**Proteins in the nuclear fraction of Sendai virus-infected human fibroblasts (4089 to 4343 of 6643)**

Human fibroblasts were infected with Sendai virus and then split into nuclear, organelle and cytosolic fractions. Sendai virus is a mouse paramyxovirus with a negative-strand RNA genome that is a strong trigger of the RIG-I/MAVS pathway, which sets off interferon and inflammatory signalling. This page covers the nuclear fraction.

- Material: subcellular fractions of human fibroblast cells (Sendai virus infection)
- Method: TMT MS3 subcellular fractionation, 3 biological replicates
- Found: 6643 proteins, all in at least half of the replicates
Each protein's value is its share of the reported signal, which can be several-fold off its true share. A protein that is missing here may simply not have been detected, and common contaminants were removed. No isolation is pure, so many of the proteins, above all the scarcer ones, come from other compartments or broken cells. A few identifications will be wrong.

rank	gene name	name	amount (ppm)	found in	annotated in
4089	UROD	Uroporphyrinogen decarboxylase	47	3/3	cytoplasm and cytosol
4090	KAT8	Histone acetyltransferase KAT8	47	3/3	nucleus and chromosome
4091	DFFA	DNA fragmentation factor subunit alpha	47	3/3	cytoplasm
4092	DCPS	m7GpppX diphosphatase	47	3/3	cytoplasm and nucleus
4093	PANK4	4'-phosphopantetheine phosphatase	47	3/3	cytoplasm
4094	SYAP1	Synapse-associated protein 1	46	3/3	cytoplasm and perinuclear region
4095	DENND10	DENN domain-containing protein 10	46	3/3	late endosome
4096	NDUFA5	NADH dehydrogenase [ubiquinone] 1 alpha subcomplex subunit 5	46	3/3	mitochondrion
4097	TRPS1	Zinc finger transcription factor Trps1	46	3/3	nucleus
4098	GEMIN4	Gem-associated protein 4	46	3/3	cytoplasm and nucleus
4099	ROBO2	Roundabout homolog 2	46	3/3	membrane
4100	NDUFA6	NADH dehydrogenase [ubiquinone] 1 alpha subcomplex subunit 6	46	3/3	mitochondrion
4101	POMGNT1	Protein O-linked-mannose beta-1,2-N-acetylglucosaminyltransferase 1	46	3/3	Golgi
4102	KCTD15	BTB/POZ domain-containing protein KCTD15	46	3/3	nucleus
4103	POLR2I	DNA-directed RNA polymerase II subunit RPB9	46	3/3	nucleus and nucleolus
4104	NTHL1	Endonuclease III-like protein 1	46	3/3	nucleus and mitochondrion
4105	NCOA6	Nuclear receptor coactivator 6	46	3/3	nucleus
4106	CCNB2	G2/mitotic-specific cyclin-B2	46	3/3	
4107	THAP12	52 kDa repressor of the inhibitor of the protein kinase	46	3/3	
4108	SPAST	Spastin	46	3/3	membrane and endoplasmic reticulum
4109	AFG2B	ATPase family gene 2 protein homolog B	46	3/3	cytoplasm and cytoskeleton
4110	KATNAL1	Katanin p60 ATPase-containing subunit A-like 1	46	3/3	cytoplasm and cytoskeleton
4111	ANKZF1	tRNA endonuclease ANKZF1	46	3/3	cytoplasm
4112	NAGA	Alpha-N-acetylgalactosaminidase	46	3/3	lysosome
4113	GOSR1	Golgi SNAP receptor complex member 1	46	3/3	Golgi
4114	ELP2	Elongator complex protein 2	46	3/3	cytoplasm and nucleus
4115	TMEM245	Transmembrane protein 245	46	3/3	membrane
4116	ZDHHC13	Palmitoyltransferase ZDHHC13	46	3/3	Golgi and cytoplasmic vesicle membrane
4117	CENPT	Centromere protein T	46	3/3	nucleus and chromosome
4118	MAPK3	Mitogen-activated protein kinase 3	46	3/3	cytoplasm and nucleus
4119	OSTC	Oligosaccharyltransferase complex subunit OSTC	46	3/3	endoplasmic reticulum and membrane
4120	DIPK1A	Divergent protein kinase domain 1A	46	3/3	endoplasmic reticulum
4121	ZNF516	Zinc finger protein 516	46	3/3	nucleus
4122	LRSAM1	E3 ubiquitin-protein ligase LRSAM1	46	3/3	cytoplasm
4123	GATC	Glutamyl-tRNA(Gln) amidotransferase subunit C, mitochondrial	46	3/3	mitochondrion
4124	TRIP13	Pachytene checkpoint protein 2 homolog	46	3/3	
4125	ATP5MF	ATP synthase F(0) complex subunit f, mitochondrial	46	3/3	mitochondrion
4126	TSEN34	tRNA-splicing endonuclease subunit Sen34	46	3/3	nucleus and nucleolus
4127	DLG3	Disks large homolog 3	46	3/3	
4128	APTX	Aprataxin	46	3/3	nucleus and nucleoplasm
4129	PRRX2	Paired mesoderm homeobox protein 2	46	3/3	nucleus
4130	PRKAR1B	cAMP-dependent protein kinase type I-beta regulatory subunit	46	3/3	cell membrane
4131	NEDD4	E3 ubiquitin-protein ligase NEDD4	46	3/3	cytoplasm and nucleus
4132	TTC1	Tetratricopeptide repeat protein 1	46	3/3	
4133	FUT11	GDP-fucose protein O-fucosyltransferase 4	46	3/3	endoplasmic reticulum
4134	EXOC6	Exocyst complex component 6	46	3/3	cytoplasm and perinuclear region
4135	BRAP	BRCA1-associated protein	46	3/3	cytoplasm
4136	LAMTOR2	Ragulator complex protein LAMTOR2	46	3/3	late endosome membrane and lysosome
4137	CCDC59	Thyroid transcription factor 1-associated protein 26	46	3/3	nucleus
4138	MYO9A	Unconventional myosin-IXa	46	3/3	membrane and cytoplasm
4139	KLHL7	Kelch-like protein 7	46	3/3	nucleus and cytoplasm
4140	RIPK2	Receptor-interacting serine/threonine-protein kinase 2	46	3/3	cytoplasm and cell membrane
4141	RALGPS2	Ras-specific guanine nucleotide-releasing factor RalGPS2	46	3/3	cytoplasm and cell membrane
4142	LPGAT1	Acyl-CoA:lysophosphatidylglycerol acyltransferase 1	45	3/3	endoplasmic reticulum
4143	LRCH1	Leucine-rich repeat and calponin homology domain-containing protein 1	45	3/3	cytoplasm
4144	TSPYL5	Testis-specific Y-encoded-like protein 5	45	3/3	
4145	STXBP4	Syntaxin-binding protein 4	45	3/3	cytoplasm
4146	RAB24	Ras-related protein Rab-24	45	3/3	cytoplasm and cytosol
4147	CDK5	Cyclin-dependent kinase 5	45	3/3	cytoplasm and nucleus
4148	TPBG	Trophoblast glycoprotein	45	3/3	cell membrane
4149	EGLN1	Egl nine homolog 1	45	3/3	cytoplasm and nucleus
4150	LPCAT1	Lysophosphatidylcholine acyltransferase 1	45	3/3	endoplasmic reticulum and Golgi
4151	IGFBP6	Insulin-like growth factor-binding protein 6	45	3/3	secreted
4152	SGTA	Small glutamine-rich tetratricopeptide repeat-containing protein alpha	45	3/3	cytoplasm and nucleus
4153	TBC1D2B	TBC1 domain family member 2B	45	3/3	early endosome
4154	VAV2	Guanine nucleotide exchange factor VAV2	45	3/3	
4155	SLC39A10	Zinc transporter ZIP10	45	3/3	cell membrane and apical cell membrane
4156	SLC25A10	Mitochondrial dicarboxylate carrier	45	3/3	mitochondrion
4157	RAB27A	Ras-related protein Rab-27A	45	3/3	membrane and melanosome
4158	PIBF1	Progesterone-induced-blocking factor 1	45	3/3	cytoplasm and cytoskeleton
4159	STK38	Serine/threonine-protein kinase 38	45	3/3	nucleus and cytoplasm
4160	GPNMB	Transmembrane glycoprotein NMB	45	3/3	cell membrane and melanosome membrane
4161	BABAM2	BRISC and BRCA1-A complex member 2	45	3/3	cytoplasm and nucleus
4162	TSPO	Translocator protein	45	3/3	mitochondrion
4163	TMEM115	Transmembrane protein 115	45	3/3	Golgi
4164	CHUK	Inhibitor of nuclear factor kappa-B kinase subunit alpha	45	3/3	cytoplasm and nucleus
4165	VPS37A	Vacuolar protein sorting-associated protein 37A	45	3/3	late endosome membrane and nucleus
4166	PTDSS2	Phosphatidylserine synthase 2	45	3/3	endoplasmic reticulum
4167	UBP1	Upstream-binding protein 1	45	3/3	nucleus
4168	MEN1	Menin	45	3/3	nucleus
4169	DENND3	DENN domain-containing protein 3	45	3/3	cytoplasm
4170	NSMCE1	Non-structural maintenance of chromosomes element 1 homolog	45	3/3	nucleus and chromosome
4171	DVL2	Segment polarity protein dishevelled homolog DVL-2	45	3/3	cell membrane and cytoplasm
4172	TBC1D24	TBC1 domain family member 24	45	3/3	cell membrane and cytoplasm
4173	MB21D2	Nucleotidyltransferase MB21D2	45	3/3	
4174	ISCU	Iron-sulfur cluster assembly enzyme ISCU	45	3/3	mitochondrion and cytoplasm
4175	UEVLD	Ubiquitin-conjugating enzyme E2 variant 3	45	3/3	
4176	CROT	Peroxisomal carnitine O-octanoyltransferase	45	3/3	peroxisome
4177	ETV3	ETS translocation variant 3	45	3/3	nucleus
4178	P4HTM	Transmembrane prolyl 4-hydroxylase	45	3/3	endoplasmic reticulum
4179	OSBPL9	Oxysterol-binding protein-related protein 9	45	3/3	late endosome membrane and Golgi
4180	TARS2	Threonine--tRNA ligase, mitochondrial	45	3/3	mitochondrion
4181	EIF2B5	Translation initiation factor eIF2B subunit epsilon	45	3/3	cytoplasm and cytosol
4182	PVR	Poliovirus receptor	45	3/3	cell membrane and secreted
4183	MCUB	Calcium uniporter regulatory subunit MCUb, mitochondrial	45	3/3	mitochondrion
4184	FOXM1	Forkhead box protein M1	45	3/3	nucleus
4185	HTT	Huntingtin	45	3/3	cytoplasm and nucleus
4186	SDE2	Splicing regulator SDE2	45	3/3	nucleus and cytoplasm
4187	MSRB3	Methionine-R-sulfoxide reductase B3	45	3/3	endoplasmic reticulum and mitochondrion
4188	TBC1D8B	TBC1 domain family member 8B	45	3/3	cytoplasm and cytosol
4189	ZCRB1	Zinc finger CCHC-type and RNA-binding motif-containing protein 1	45	3/3	nucleus and nucleoplasm
4190	PAIP1	Polyadenylate-binding protein-interacting protein 1	45	3/3	cytoplasm
4191	NDST1	Bifunctional heparan sulfate N-deacetylase/N-sulfotransferase 1	45	3/3	Golgi
4192	TOMM5	Mitochondrial import receptor subunit TOM5 homolog	44	3/3	mitochondrion
4193	NUDCD3	NudC domain-containing protein 3	44	3/3	
4194	DCAF8	DDB1- and CUL4-associated factor 8	44	3/3	nucleus and cytoplasm
4195	SGCD	Delta-sarcoglycan	44	3/3	cell membrane and sarcolemma
4196	DHRS7B	Dehydrogenase/reductase SDR family member 7B	44	3/3	endoplasmic reticulum
4197	COMMD10	COMM domain-containing protein 10	44	3/3	cytoplasm and nucleus
4198	RHOC	Rho-related GTP-binding protein RhoC	44	3/3	cell membrane and cleavage furrow
4199	FZD6	Frizzled-6	44	3/3	membrane and cell membrane
4200	ZNF579	Zinc finger protein 579	44	3/3	nucleus
4201	FIS1	Mitochondrial fission 1 protein	44	3/3	mitochondrion and peroxisome
4202	POLR2J	DNA-directed RNA polymerase II subunit RPB11-a	44	3/3	nucleus
4203	AGO1	Protein argonaute-1	44	3/3	cytoplasm and p-body
4204	EMC4	ER membrane protein complex subunit 4	44	3/3	endoplasmic reticulum
4205	GRK6	G protein-coupled receptor kinase 6	44	3/3	membrane
4206	FAM120C	Constitutive coactivator of PPAR-gamma-like protein 2	44	3/3	
4207	ADARB1	Double-stranded RNA-specific editase 1	44	3/3	nucleus and nucleolus
4208	CHCHD4	Mitochondrial intermembrane space import and assembly protein 40	44	3/3	mitochondrion
4209	BCL7C	B-cell CLL/lymphoma 7 protein family member C	44	3/3	
4210	FLYWCH2	FLYWCH family member 2	44	3/3	
4211	LRRC8E	Volume-regulated anion channel subunit LRRC8E	44	3/3	cell membrane and endoplasmic reticulum
4212	MAFG	Transcription factor MafG	44	2/3	nucleus
4213	MAML2	Mastermind-like protein 2	44	3/3	nucleus
4214	RBIS	Ribosomal biogenesis factor	44	3/3	nucleus and nucleolus
4215	ATG7	Ubiquitin-like modifier-activating enzyme ATG7	44	3/3	cytoplasm and preautophagosomal structure
4216	CCDC117	Coiled-coil domain-containing protein 117	44	3/3	cytoplasm and cytoskeleton
4217	SH3GLB1	Endophilin-B1	44	3/3	cytoplasm and Golgi
4218	HLA-C	HLA class I histocompatibility antigen, C alpha chain	44	3/3	cell membrane and endoplasmic reticulum
4219	PLIN2	Perilipin-2	44	3/3	membrane and lipid droplet
4220	TULP3	Tubby-related protein 3	43	3/3	nucleus and cell membrane
4221	LZTS2	Leucine zipper putative tumor suppressor 2	43	3/3	cytoplasm and cytoskeleton
4222	SCO1	Protein SCO1 homolog, mitochondrial	43	3/3	mitochondrion
4223	NDEL1	Nuclear distribution protein nudE-like 1	43	3/3	cytoplasm and cytoskeleton
4224	ACTR6	Actin-related protein 6	43	3/3	cytoplasm and cytoskeleton
4225	CDK4	Cyclin-dependent kinase 4	43	3/3	cytoplasm and nucleus
4226	DCUN1D3	DCN1-like protein 3	43	3/3	cell membrane and cytoplasm
4227	HLA-E	HLA class I histocompatibility antigen, alpha chain E	43	3/3	cell membrane and Golgi
4228	PCCB	Propionyl-CoA carboxylase beta chain, mitochondrial	43	3/3	mitochondrion
4229	TBC1D13	TBC1 domain family member 13	43	3/3	membrane and cytoplasm
4230	FAU	Ubiquitin-like FUBI-ribosomal protein eS30 fusion protein	43	3/3	cytoplasm and nucleus
4231	BUB1	Mitotic checkpoint serine/threonine-protein kinase BUB1	43	3/3	nucleus and chromosome
4232	SLBP	Histone RNA hairpin-binding protein	43	3/3	cytoplasm and nucleus
4233	TCF4	Transcription factor 4	43	3/3	nucleus
4234	SCAMP3	Secretory carrier-associated membrane protein 3	43	3/3	membrane
4235	CHPF2	Chondroitin sulfate glucuronyltransferase	43	3/3	Golgi
4236	RAPGEF6	Rap guanine nucleotide exchange factor 6	43	3/3	cytoplasm and cell membrane
4237	ABCB10	ATP-binding cassette sub-family B member 10, mitochondrial	43	3/3	mitochondrion
4238	PAK3	Serine/threonine-protein kinase PAK 3	43	3/3	cytoplasm
4239	IRGQ	Immunity-related GTPase family Q protein	43	3/3	lysosome and cytoplasmic vesicle
4240	HOOK2	Protein Hook homolog 2	43	3/3	cytoplasm and cytoskeleton
4241	ERGIC2	Endoplasmic reticulum-Golgi intermediate compartment protein 2	43	3/3	endoplasmic reticulum and Golgi
4242	AKAP1	A-kinase anchor protein 1, mitochondrial	43	3/3	mitochondrion
4243	DNAH10	Dynein axonemal heavy chain 10	43	3/3	cytoplasm and cytoskeleton
4244	SLC44A1	Choline transporter-like protein 1	43	3/3	cell membrane and mitochondrion
4245	CASC3	Protein CASC3	43	3/3	cytoplasm and perinuclear region
4246	MRM3	rRNA methyltransferase 3, mitochondrial	43	3/3	mitochondrion
4247	ARK2N	Protein ARK2N	43	3/3	nucleus
4248	IGF1R	Insulin-like growth factor 1 receptor	43	3/3	cell membrane
4249	POLR3E	DNA-directed RNA polymerase III subunit RPC5	43	3/3	nucleus
4250	PRKD1	Serine/threonine-protein kinase D1	43	3/3	cytoplasm and cell membrane
4251	SNX19	Sorting nexin-19	43	3/3	early endosome membrane and cytoplasmic vesicle membrane
4252	EI24	Etoposide-induced protein 2.4 homolog	43	3/3	nucleus and cytoplasm
4253	MGAT5	Alpha-1,6-mannosylglycoprotein 6-beta-N-acetylglucosaminyltransferase A	43	3/3	Golgi and secreted
4254	M6PR	Cation-dependent mannose-6-phosphate receptor	43	3/3	lysosome
4255	CBX4	E3 SUMO-protein ligase CBX4	43	3/3	nucleus
4256	CCBE1	Collagen and calcium-binding EGF domain-containing protein 1	43	3/3	secreted
4257	ARHGAP23	Rho GTPase-activating protein 23	43	3/3	
4258	PPAT	Amidophosphoribosyltransferase	43	3/3	
4259	PTP4A1	Protein tyrosine phosphatase type IVA 1	43	3/3	cell membrane and early endosome
4260	PRAF2	PRA1 family protein 2	43	3/3	endosome membrane
4261	NAXD	ATP-dependent (S)-NAD(P)H-hydrate dehydratase	42	3/3	mitochondrion
4262	CDK6	Cyclin-dependent kinase 6	42	3/3	cytoplasm and nucleus
4263	PSMG1	Proteasome assembly chaperone 1	42	3/3	cytoplasm and endoplasmic reticulum
4264	ATP9A	Probable phospholipid-transporting ATPase IIA	42	3/3	early endosome membrane and recycling endosome membrane
4265	KANSL1	KAT8 regulatory NSL complex subunit 1	42	3/3	nucleus and chromosome
4266	RALGAPB	Ral GTPase-activating protein subunit beta	42	3/3	
4267	SNX13	Sorting nexin-13	42	3/3	early endosome membrane
4268	PABPN1	Polyadenylate-binding protein 2	42	3/3	nucleus and cytoplasm
4269	MRPS16	Small ribosomal subunit protein bS16m	42	3/3	mitochondrion
4270	RYBP	RING1 and YY1-binding protein	42	3/3	nucleus and cytoplasm
4271	NNMT	Nicotinamide N-methyltransferase	42	3/3	cytoplasm
4272	YJU2	Splicing factor YJU2	42	3/3	nucleus
4273	UFM1	Ubiquitin-fold modifier 1	42	3/3	nucleus and cytoplasm
4274	ARHGAP31	Rho GTPase-activating protein 31	42	3/3	cell projection and lamellipodium
4275	MAPRE3	Microtubule-associated protein RP/EB family member 3	42	3/3	cytoplasm and cytoskeleton
4276	LSM3	U6 snRNA-associated Sm-like protein LSm3	42	3/3	nucleus
4277	SLC7A1	High affinity cationic amino acid transporter 1	42	3/3	cell membrane
4278	MMTAG2	Multiple myeloma tumor-associated protein 2	42	3/3	
4279	EPM2AIP1	EPM2A-interacting protein 1	42	3/3	endoplasmic reticulum
4280	SYPL1	Synaptophysin-like protein 1	42	3/3	cytoplasmic vesicle membrane and melanosome
4281	FHL3	Four and a half LIM domains protein 3	42	3/3	nucleus and cytoplasm
4282	DNPEP	Aspartyl aminopeptidase	42	3/3	cytoplasm
4283	CEP250	Centrosome-associated protein CEP250	42	3/3	cytoplasm and perinuclear region
4284	NOB1	RNA-binding protein NOB1	42	3/3	nucleus
4285	UBA5	Ubiquitin-like modifier-activating enzyme 5	42	3/3	cytoplasm and nucleus
4286	PFDN6	Prefoldin subunit 6	42	3/3	
4287	AASDHPPT	L-aminoadipate-semialdehyde dehydrogenase-phosphopantetheinyl transferase	42	3/3	cytoplasm and cytosol
4288	DYSF	Dysferlin	42	3/3	cell membrane and sarcolemma
4289	SPRYD7	SPRY domain-containing protein 7	42	3/3	
4290	VPS37B	Vacuolar protein sorting-associated protein 37B	42	3/3	late endosome membrane
4291	TP53	Cellular tumor antigen p53	42	3/3	cytoplasm and nucleus
4292	GLIPR1	Glioma pathogenesis-related protein 1	42	3/3	membrane
4293	MAGI1	Membrane-associated guanylate kinase, WW and PDZ domain-containing protein 1	42	3/3	cell junction and tight junction
4294	CHCHD2P9	Putative coiled-coil-helix-coiled-coil-helix domain-containing protein CHCHD2P9, mitochondrial	42	3/3	mitochondrion
4295	DCP1A	mRNA-decapping enzyme 1A	42	3/3	cytoplasm and p-body
4296	PLA2G15	Lysosomal phospholipase A and acyltransferase	42	3/3	lysosome and secreted
4297	ATE1	Arginyl-tRNA--protein transferase 1	42	3/3	nucleus and cytoplasm
4298	IQSEC1	IQ motif and SEC7 domain-containing protein 1	42	3/3	cytoplasm and nucleus
4299	VIPAS39	Spermatogenesis-defective protein 39 homolog	42	3/3	cytoplasm and cytoplasmic vesicle
4300	GINS3	DNA replication complex GINS protein PSF3	42	3/3	nucleus and chromosome
4301	RHEB	GTP-binding protein Rheb	42	3/3	endomembrane system and lysosome
4302	TRAM1	Translocating chain-associated membrane protein 1	42	3/3	endoplasmic reticulum
4303	TMA7	Translation machinery-associated protein 7	42	3/3	
4304	MGAT2	Alpha-1,6-mannosyl-glycoprotein 2-beta-N-acetylglucosaminyltransferase	42	3/3	Golgi
4305	B3GAT3	Galactosylgalactosylxylosylprotein 3-beta-glucuronosyltransferase 3	42	3/3	Golgi
4306	PIKFYVE	1-phosphatidylinositol 3-phosphate 5-kinase	42	3/3	endosome membrane and early endosome membrane
4307	KMT2B	Histone-lysine N-methyltransferase 2B	41	3/3	nucleus
4308	TRAPPC12	Trafficking protein particle complex subunit 12	41	3/3	endoplasmic reticulum and nucleus
4309	SUPT4H1	Transcription elongation factor SPT4	41	3/3	nucleus
4310	DAP	Death-associated protein 1	41	3/3	
4311	DHX34	Probable ATP-dependent RNA helicase DHX34	41	3/3	
4312	SCAMP1	Secretory carrier-associated membrane protein 1	41	3/3	Golgi and recycling endosome membrane
4313	KYAT3	Kynurenine--oxoglutarate transaminase 3	41	3/3	
4314	BICRA	BRD4-interacting chromatin-remodeling complex-associated protein	41	3/3	nucleus
4315	TIMM10B	Mitochondrial import inner membrane translocase subunit Tim10 B	41	3/3	mitochondrion
4316	TRIAP1	TP53-regulated inhibitor of apoptosis 1	41	3/3	mitochondrion
4317	NSMCE4A	Non-structural maintenance of chromosomes element 4 homolog A	41	3/3	nucleus and chromosome
4318	TGFBRAP1	Transforming growth factor-beta receptor-associated protein 1	41	3/3	cytoplasm and early endosome
4319	TXNDC15	Thioredoxin domain-containing protein 15	41	3/3	cell projection and cilium membrane
4320	GALK2	N-acetylgalactosamine kinase	41	3/3	
4321	BRWD1	Bromodomain and WD repeat-containing protein 1	41	3/3	cytoplasm and nucleus
4322	UPP1	Uridine phosphorylase 1	41	3/3	
4323	GXYLT1	Glucoside xylosyltransferase 1	41	3/3	membrane
4324	MACROD1	ADP-ribose glycohydrolase MACROD1	41	3/3	nucleus
4325	TMEM230	Transmembrane protein 230	41	3/3	membrane and Golgi
4326	PAAT	ATPase PAAT	41	3/3	cytoplasm and mitochondrion
4327	NXT2	NTF2-related export protein 2	41	3/3	nucleus and cytoplasm
4328	TMEM201	Transmembrane protein 201	41	3/3	nucleus and cytoplasm
4329	BRCC3	Lys-63-specific deubiquitinase BRCC36	41	3/3	nucleus and cytoplasm
4330	C1D	Nuclear nucleic acid-binding protein C1D	41	3/3	nucleus and cytoplasm
4331	CRIPT	Cysteine-rich PDZ-binding protein	41	3/3	cytoplasm and synapse
4332	ATAD2B	ATPase family AAA domain-containing protein 2B	41	3/3	nucleus
4333	ABCD1	ATP-binding cassette sub-family D member 1	41	3/3	peroxisome and mitochondrion
4334	MRPL54	Large ribosomal subunit protein mL54	41	3/3	mitochondrion
4335	GCFC2	Intron Large complex component GCFC2	41	3/3	nucleus and nucleoplasm
4336	ATRN	Attractin	41	3/3	cell membrane and secreted
4337	RC3H1	Roquin-1	41	3/3	cytoplasm and p-body
4338	TNPO2	Transportin-2	41	3/3	cytoplasm and nucleus
4339	FTH1	Ferritin heavy chain	41	3/3	cytoplasm and lysosome
4340	PPP1CC	Serine/threonine-protein phosphatase PP1-gamma catalytic subunit	41	3/3	cytoplasm and nucleus
4341	NAB1	NGFI-A-binding protein 1	41	3/3	nucleus
4342	ACY1	Aminoacylase-1	41	3/3	cytoplasm
4343	GTF2H5	General transcription factor IIH subunit 5	41	3/3	nucleus and cytoplasm